== Bacteroides thetaiotaomicron Phosphate import ATP-binding protein PstB (pstB) ==

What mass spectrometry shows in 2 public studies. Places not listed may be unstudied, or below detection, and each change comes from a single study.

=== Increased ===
  whole cells of Bacteroides thetaiotaomicron VPI-5482 | BT1221 (G6PDH) deletion vs wild type | 3.2-fold (n=6)
  whole cells of Bacteroides thetaiotaomicron VPI-5482 | rokA (glucokinase) deletion vs wild type | 2.5-fold (n=5)

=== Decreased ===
  total membrane fraction of Bacteroides thetaiotaomicron VPI-5482 cultured anaerobically in rich medium | bamH deletion vs wild type | quantified only in wild type (n=3)